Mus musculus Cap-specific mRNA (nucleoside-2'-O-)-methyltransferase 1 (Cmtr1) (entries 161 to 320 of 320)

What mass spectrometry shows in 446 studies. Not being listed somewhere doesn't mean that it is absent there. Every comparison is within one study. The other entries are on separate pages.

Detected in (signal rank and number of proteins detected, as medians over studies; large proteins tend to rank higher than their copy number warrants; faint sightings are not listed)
neuroblastoma tumor — #3500 of 8200 (2 studies, 3000 to 4100)
C2C12 myotubes — #2900 of 5400 (2 studies, 2400 to 3300)
hypothalamus — #3200 of 6700 (4 studies, 2200 to 3800)
astrocytes — #3200 of 6800 (2 studies, 3100 to 3300)
embryonic cerebral cortex — #3100 of 6200 (2 studies, 2500 to 3600)
MEF cells — #2800 of 5100 (1 study)
spinal cord stem cell cultures — #2800 of 4900 (1 study)
small cell lung cancer cells — #3000 of 5700 (1 study)
cardiomyocytes — #3000 of 5800 (2 studies, 2500 to 3500)
cortical cultures (Mus musculus with Human alphaherpesvirus 1) — #2500 of 4100 (1 study)
liver — #3000 of 5800 (46 studies, middle half 2300 to 3500)
CLU177 cells — #2600 of 4100 (1 study)
large intestine — #3400 of 7300 (1 study)
kidney — #3300 of 6600 (13 studies, middle half 2700 to 3800)
hematopoietic progenitor cells — #3300 of 6600 (1 study)
Y1 cells — #2400 of 3400 (1 study)
brain endothelial cells — #3000 of 5500 (3 studies, 1600 to 3300)
hippocampus — #3100 of 6000 (19 studies, middle half 2400 to 3600)
striatum — #3300 of 6500 (5 studies, 2200 to 4800)
C2C12 cells — #3200 of 6100 (2 studies, 2400 to 4000)
GT1-7 cells — #2500 of 3700 (1 study)
intestine — #3600 of 7600 (3 studies, 2600 to 4400)
splenic red pulp macrophages — #3300 of 6400 (1 study)
diaphragm — #3200 of 6100 (1 study)
alveolar macrophages — #2600 of 4000 (1 study)
Hoxb8-derived neutrophils — #2600 of 3900 (1 study)
peritoneal macrophages — #3400 of 6800 (1 study)
embryonic stem cells — #3000 of 5200 (21 studies, middle half 2500 to 3200)
circle of Willis — #2700 of 4000 (1 study)
dorsal root ganglion — #4000 of 8800 (2 studies, 3700 to 4300)
dentate gyrus — #2900 of 4700 (1 study)
pancreas — #3800 of 7900 (1 study)
brown adipose tissue — #3300 of 6100 (3 studies, 1800 to 3500)
cortical GFP-negative cells — #2900 of 4700 (1 study)
quadriceps muscle — #2700 of 4000 (1 study)
right atrium — #3200 of 5500 (2 studies, 3000 to 3400)
colon epithelium (Mus musculus with Citrobacter rodentium) — #3400 of 6300 (1 study)
hippocampal neurons — #3700 of 7300 (2 studies, 3700 to 3800)
left atrium — #3200 of 5300 (2 studies, 2900 to 3500)
cecum — #2900 of 4200 (1 study)
cortical cultures — #2900 of 4200 (1 study)
skeletal muscle — #3900 of 7500 (2 studies, 3600 to 4300)
paw skin — #3800 of 6900 (2 studies, 3600 to 4000)
right ventricle — #3200 of 4900 (3 studies, 2000 to 3300)
sciatic nerve — #3900 of 7100 (2 studies)
small intestine — #3600 of 6000 (2 studies, 2900 to 4300)
cultured hippocampal neurons — #3100 of 4400 (1 study)
pancreatic cancer organoids — #3300 of 5100 (1 study)
nucleus accumbens — #3500 of 5400 (1 study)
iKras PDAC cells — #3500 of 5100 (1 study)
lung adenocarcinoma cells — #3700 of 5500 (1 study)
gonadal adipose tissue — #4000 of 6400 (1 study)
subcutaneous white adipose tissue — #3900 of 6100 (3 studies, 1900 to 4500)
CGR8 cells — #4000 of 6000 (1 study)
pancreatic cancer cells — #4600 of 7100 (1 study)
epididymal white adipose tissue — #4500 of 6700 (2 studies, 4100 to 4900)
gonadal white adipocytes — #5100 of 7600 (1 study)

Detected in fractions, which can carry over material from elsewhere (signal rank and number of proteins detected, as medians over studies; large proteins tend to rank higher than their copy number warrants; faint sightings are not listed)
B16-F10 cells, protein aggregates — #120 of 1400 (1 study)
retina outer nuclear layer, outer nuclear layer — #850 of 3200 (1 study)
early differentiated embryonic stem cells, chromatin — #980 of 4200 (1 study)
bone marrow neutrophils, neutrophil extracellular traps — #1100 of 4600 (1 study)
embryonic stem cells, nuclear extract — #1000 of 3800 (1 study)
bone marrow, cytoplasm — #1500 of 7300 (1 study)
cerebral cortex, cytosol — #2400 of 8200 (1 study)

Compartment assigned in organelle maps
cytoplasm (UniProt gives nucleus) — liver

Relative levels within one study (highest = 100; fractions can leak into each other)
brain 100, liver 49, kidney 49
spleen 100, thymus 36, lung 26
microglia 100, BV-2 cells 41, cultured microglia 35
spleen 100, bone marrow 98, small intestine 69, lung 67, down to heart 30
fractions of neural stem cells: cytosol 100, whole 80, nucleus 41
cerebellum 100, olfactory bulb 72, tectum 64, frontal cortex 61, down to striatum 48

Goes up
Myc knockout vs control, in splenic follicular B cells from mice, sorted and activated in culture with anti-IgM and IL-4 for 24 h: 1.6-fold (n=3)
blastocyst vs full-grown oocyte, in blastocysts from C57BL/6J female x PWK/PhJ male mice, cultured in vitro from 8-cell embryos vs full-grown oocytes of C57BL/6J female mice: 3.2-fold (n=2)
2i + LIF medium vs serum + LIF medium, in chromatin purified by SPACE from 46C mouse embryonic stem cells: 1.5-fold (n=2)
day 4 neutrophils vs day 0 progenitors, control cells, in neutrophils differentiated from mouse Hoxb8 cells for 4 days vs mouse Hoxb8 cell-derived progenitors, before differentiation: 2.4-fold (n=3)
LPS (24 h) vs untreated, in wild type cells, in immortalized adult-derived mouse microglial (IMG) cells: 1.7-fold (n=3)
transfected Kdo2-lipid A (1 ng/mL, 24 h) vs untreated, in immortalized bone-marrow-derived macrophages from mice: 4.6-fold (n=3)
differentiated enterocyte-like state (Wnt inhibition with IWP-2) vs crypt-like state (Wnt stimulation with CHIR99021), in mini-gut organoids grown from mouse Lgr5+ intestinal stem cells in Matrigel: 1.7-fold (n=3)
differentiated (Wnt inhibition, IWP-2) vs crypt-like (Wnt stimulation, CHIR99021), in mini-gut organoids grown in Matrigel from mouse Lgr5+ intestinal stem cells: 1.7-fold (n=3)
young plasma sEV injection vs PBS injection, in kidney of 21-month-old male C57BL/6J mice: 1.3-fold (n=4)
Neisseria OMVs (50 µg/mL, 24 h) vs PBS, in mouse macrophages in culture: 1.5-fold (n=3)
poly(I:C) (10 µg/ml, 24 h) vs untrained, in macrophages differentiated in culture from mouse Hoxb8 progenitors with M-CSF: 1.6-fold (n=4)
Ndufs4 knockout vs non-targeting control, in allograft tumors of mouse melanoma cells grown in C57BL/6 mice: 1.4-fold (n=4)
cerulein-induced acute pancreatitis vs sham, in pancreas of mice: 1.6-fold (n=6)
24 h 2D culture of primary hepatocytes vs whole liver, in primary hepatocytes isolated from liver of adult male C57BL/6NTac mice and 2D-cultured vs liver of adult male C57BL/6NTac mice: 2.3-fold (n=8)

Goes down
Cmtr1 conditional knockout vs control, in naive CD4 T cells from mouse lymph nodes, FACS sorted and activated for 20 h on plate-bound anti-CD3 and anti-CD28: 3.1-fold (n=4)
LPS + IL-4 stimulation vs naive, in primary B cells from mouse lymph nodes, activated in culture: 1.7-fold (n=3)
activated vs naive, in primary B cells from mouse lymph nodes: 2.6-fold (n=3)
LPS and IL-4 (24 h) vs naive, in CD19+ B cells sorted from lymph nodes of adult C57BL/6 mice: 1.5-fold (n=3)
anti-CD40 (40 h) vs naive, in B cells purified from lymph nodes of adult C57BL/6 mice: 1.8-fold (n=3)
anti-CD40 + IL-4 (40 h) vs naive, in B cells purified from lymph nodes of adult C57BL/6 mice: 2.3-fold (n=3)
anti-IgM (40 h) vs naive, in B cells purified from lymph nodes of adult C57BL/6 mice: 2.6-fold (n=3)
anti-IgM + anti-CD40 (40 h) vs naive, in B cells purified from lymph nodes of adult C57BL/6 mice: 2.5-fold (n=3); this study has 2 more such comparisons
Acly shRNA knockdown vs control, in mouse C3H10T1/2 cells: 1.7-fold (n=3)
wild-type C. rodentium-attached cells (6 dpi) vs uninfected, in EpCAM+ colonic epithelial cells sorted from distal colon of C57BL/6 mice: 1.4-fold (n=3)
CRM12 C. rodentium-attached cells (6 dpi) vs uninfected, in EpCAM+ colonic epithelial cells sorted from distal colon of C57BL/6 mice: 1.3-fold (n=3)
day 3 vs day 0 of reprogramming, wild-type, in mouse embryonic fibroblasts and early iPSC colonies during reprogramming with Yamanaka factors: 1.9-fold (n=3)
CMTR1 conditional knockout (Emx1-Cre) vs wild type, in hippocampus of 10-week-old male mice: 2.7-fold (n=4)
high-fat diet-induced obesity vs chow-fed control, in inguinal white adipose tissue of adult male C57BL/6J mice: 2.1-fold (n=5)
Foxn1 overexpression vs GFP control, both in hypoxia, in cultured mouse keratinocytes co-cultured with dermal fibroblasts: 1.6-fold
30% caloric restriction vs ad libitum feeding, both with vehicle, in kidney of adult male C57Bl6 mice: quantified only in ad libitum (n=5)
osmotic stress (sucrose 450 mosm/L, 24 h) vs control medium, both mock transfected, in mouse embryonic fibroblast (MEF) cells: 1.5-fold (n=5)
osmotic stress (sucrose 450 mosm/L, 24 h) vs control medium, both Bpgm knockdown, in mouse embryonic fibroblast (MEF) cells: 1.5-fold (n=5)
Cmtr1 conditional knockout vs control, in FACS-sorted naive CD4 T cells from mouse lymph nodes: 4-fold (n=3)
high-fat diet vs control diet, in visceral white adipose tissue of adult male C57BL/6 mice: 1.9-fold (n=6)

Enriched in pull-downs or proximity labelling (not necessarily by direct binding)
biotin-labelled p300 proximity pull-down vs no-biotin control, in streptavidin pull-downs from mouse embryonic stem cells expressing a p300 proximity-labelling fusion: quantified only in Plus biotin (n=6)
biotin-labelled p300 proximity pull-down vs no-biotin control, in streptavidin pull-downs from mouse gastruloids expressing a p300 proximity-labelling fusion: 11-fold (n=3)
BMAL1 pull-down vs IgG control, with benzonase, in benzonase-treated chromatin immunoprecipitates from formaldehyde-crosslinked liver of C57BL/6N mice: 2.2-fold (n=4)
MCM2-TurboID pull-down vs control, in streptavidin pull-downs of biotinylated proteins from S-phase synchronized mouse NIH3T3 cells: 280-fold (n=2)
POLE3-TurboID pull-down vs control, in streptavidin pull-downs of biotinylated proteins from S-phase synchronized mouse NIH3T3 cells: 300-fold (n=2)
POLE4-TurboID pull-down vs control, in streptavidin pull-downs of biotinylated proteins from S-phase synchronized mouse NIH3T3 cells: 48-fold (n=2)
poly(A:U) vs poly(U), in nucleic acid affinity pull-downs from lysates of mouse RAW 264.7 macrophages: 2.2-fold (n=4)
5' triphosphate ssRNA vs 5' hydroxyl ssRNA, in nucleic acid affinity pull-downs from lysates of mouse RAW 264.7 macrophages: 72-fold (n=4)
5' cap ssRNA vs 5' hydroxyl ssRNA, in nucleic acid affinity pull-downs from lysates of mouse RAW 264.7 macrophages: 47000-fold (n=4)
5' cap0 ssRNA vs 5' hydroxyl ssRNA, in nucleic acid affinity pull-downs from lysates of mouse RAW 264.7 macrophages: 28000-fold (n=4); this study has 2 more such comparisons

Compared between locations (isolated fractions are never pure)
cerebellum vs frontal cortex, in Mus musculus: 1.6-fold higher (n=8)
dentate gyrus granule cells vs CA pyramidal cells, in Mus musculus: 3.3-fold higher (n=2)
kidney vs brain, in Mus musculus: 2.1-fold lower (n=2)
kidney vs brain, in Mus musculus: 1.4-fold lower (n=2)
kidney vs liver, ZT4, in Mus musculus nuclear extract: 1.9-fold lower (n=3)
kidney vs liver, ZT7, in Mus musculus nuclear extract: 1.7-fold lower (n=3)
liver vs brain, in Mus musculus: 2-fold lower (n=2)
nucleus vs whole cell input, in mouse neural stem cells: 1.9-fold lower (n=4)
nucleus vs cytosol, in mouse neural stem cells: 2.4-fold lower (n=4)
outer nuclear layer vs photoreceptor segments, in control mice, in Mus musculus: 6.7-fold higher (n=6)
exosomes vs parental cell lysate, in Mus musculus T-cell blasts: 1.7-fold lower (n=3)
thymus vs spleen, in Mus musculus: 2.3-fold lower (n=3)

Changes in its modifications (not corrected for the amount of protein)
S27 phosphorylation (Q9DBC3): insulin (100 nM, 10 min) vs no insulin, in control cells, in mouse 3T3-L1 adipocytes differentiated in culture: 3.5-fold higher (n=6)
S27 phosphorylation (Q9DBC3): chronic insulin vs untreated, both insulin-stimulated, in mouse 3T3-L1 adipocytes differentiated in culture: 4.7-fold lower (n=4)
S27 phosphorylation (Q9DBC3): EPO vs untreated, wild-type JAK2, in mouse Ba/F3 pro-B cells expressing JAK2: 1.8-fold higher (n=4)
S27 phosphorylation (Q9DBC3): ruxolitinib and EPO vs EPO alone, wild-type JAK2, in mouse Ba/F3 pro-B cells expressing JAK2: 2.5-fold lower (n=4)
S27 phosphorylation (Q9DBC3): MEK inhibitor vs DMSO, in mouse Ba/F3 pro-B cells expressing JAK2 V617F: 2.4-fold lower (n=4)
S27 phosphorylation (Q9DBC3): quizartinib (24 h) vs untreated, in mouse Ba/F3 cells expressing FLT3-ITD with the insertion in the juxtamembrane domain: 1.8-fold lower (n=4)
S27 phosphorylation (Q9DBC3): TrkC D240A;D242A knock-in vs wild type, in cortex of 4-6 week-old mice: 1.8-fold lower (n=4)
S27 phosphorylation (Q9DBC3): HBSS starvation (1 h) vs fed DMEM, in ULK1-re-expressing cells, in ULK1/ULK2 double knockout mouse embryonic fibroblasts: 1.6-fold lower (n=5)
S27 phosphorylation (Q9DBC3): 4OHT induction of cRAF-ErT2 (2 h) vs non-induced, both with DMSO, in Erk1-knockout, Erk2-null mouse embryonic stem cells expressing analogue-sensitive Erk2 Q103A and inducible cRAF-ErT2: 2.9-fold higher (n=3)
S27 phosphorylation (Q9DBC3): 1-NM-PP1 vs DMSO pretreatment, both with 4OHT induction, in Erk1-knockout, Erk2-null mouse embryonic stem cells expressing analogue-sensitive Erk2 Q103A and inducible cRAF-ErT2: 2.1-fold lower (n=3)
S28 phosphorylation (Q9DBC3): EPO vs untreated, wild-type JAK2, in mouse Ba/F3 pro-B cells expressing JAK2: 3-fold higher (n=4)
S28 phosphorylation (Q9DBC3): ruxolitinib and EPO vs EPO alone, wild-type JAK2, in mouse Ba/F3 pro-B cells expressing JAK2: 5.1-fold lower (n=4)
S28 phosphorylation (Q9DBC3): 4OHT induction of cRAF-ErT2 (2 h) vs non-induced, both with DMSO, in Erk1-knockout, Erk2-null mouse embryonic stem cells expressing analogue-sensitive Erk2 Q103A and inducible cRAF-ErT2: 2.7-fold higher (n=3)
S28 phosphorylation (Q9DBC3): 1-NM-PP1 vs DMSO pretreatment, both with 4OHT induction, in Erk1-knockout, Erk2-null mouse embryonic stem cells expressing analogue-sensitive Erk2 Q103A and inducible cRAF-ErT2: 2.1-fold lower (n=3)
S30 phosphorylation (Q9DBC3): JAK2 V617F vs wild-type JAK2, both untreated, in mouse Ba/F3 pro-B cells expressing JAK2: 2-fold higher (n=4)
S30 phosphorylation (Q9DBC3): EPO vs untreated, wild-type JAK2, in mouse Ba/F3 pro-B cells expressing JAK2: 2.1-fold higher (n=4)
S30 phosphorylation (Q9DBC3): ruxolitinib and EPO vs EPO alone, wild-type JAK2, in mouse Ba/F3 pro-B cells expressing JAK2: 2.7-fold lower (n=4)
S30 phosphorylation (Q9DBC3): MEK inhibitor vs DMSO, in mouse Ba/F3 pro-B cells expressing JAK2 V617F: 2.4-fold lower (n=4)
S30 phosphorylation (Q9DBC3): Ybx1 shRNA knockdown vs non-targeting shRNA, in mouse Ba/F3 pro-B cells expressing JAK2 V617F: 2.4-fold lower (n=4)
S30 phosphorylation (Q9DBC3): 30 min of epiblast-like cell induction vs untreated, in mouse embryonic stem cells (E14TG2a) differentiated towards epiblast-like cells: 4.3-fold higher (n=4)
S30 phosphorylation (Q9DBC3): 24 h of epiblast-like cell induction vs untreated, in mouse embryonic stem cells (E14TG2a) differentiated towards epiblast-like cells: 9.7-fold lower (n=4)
S30 phosphorylation (Q9DBC3): 4OHT induction of cRAF-ErT2 (2 h) vs non-induced, both with DMSO, in Erk1-knockout, Erk2-null mouse embryonic stem cells expressing analogue-sensitive Erk2 Q103A and inducible cRAF-ErT2: 2.4-fold higher (n=3)
S30 phosphorylation (Q9DBC3): 1-NM-PP1 vs DMSO pretreatment, both with 4OHT induction, in Erk1-knockout, Erk2-null mouse embryonic stem cells expressing analogue-sensitive Erk2 Q103A and inducible cRAF-ErT2: 2-fold lower (n=3)
S50 phosphorylation (Q9DBC3): 32 °C vs 37 °C, both in 350 mOsm/l medium, in quiescent primary lung fibroblasts from mice, grown to confluence in culture: 1.5-fold higher (n=2)
S52 phosphorylation (Q9DBC3): dexamethasone vs untreated, both unstimulated, in mouse 3T3-L1 adipocytes differentiated in culture: 2.1-fold lower (n=4)
S52 phosphorylation (Q9DBC3): pilocarpine-induced status epilepticus vs mock treatment, both 4 h after, diazepam given to both, in hippocampus of adult male C57BL/6N mice: 1.3-fold lower (n=4)
S52 phosphorylation (Q9DBC3): day 3 vs day 1 after plating, Erk1 R84H, in mouse NIH3T3 cell clones stably expressing human Erk1: 4.3-fold higher (n=3)
S54 phosphorylation (Q9DBC3): BVD-523 vs no inhibitor, Erk1 R84S, day 3, in mouse NIH3T3 cell clones stably expressing human Erk1: 4.3-fold higher (n=3)
T29 phosphorylation (Q9DBC3): insulin (100 nM, 10 min) vs no insulin, in dexamethasone-treated cells, in mouse 3T3-L1 adipocytes differentiated in culture: 3.7-fold higher (n=4)
T29 phosphorylation (Q9DBC3): chronic insulin vs untreated, both insulin-stimulated, in mouse 3T3-L1 adipocytes differentiated in culture: 15-fold lower (n=4)
T29 phosphorylation (Q9DBC3): MEK inhibitor vs DMSO, in mouse Ba/F3 pro-B cells expressing JAK2 V617F: 12-fold lower (n=4)
T29 phosphorylation (Q9DBC3): 4OHT induction of cRAF-ErT2 (2 h) vs non-induced, both with DMSO, in Erk1-knockout, Erk2-null mouse embryonic stem cells expressing analogue-sensitive Erk2 Q103A and inducible cRAF-ErT2: 3.3-fold higher (n=3)
T29 phosphorylation (Q9DBC3): 1-NM-PP1 vs DMSO pretreatment, both with 4OHT induction, in Erk1-knockout, Erk2-null mouse embryonic stem cells expressing analogue-sensitive Erk2 Q103A and inducible cRAF-ErT2: 2.4-fold lower (n=3)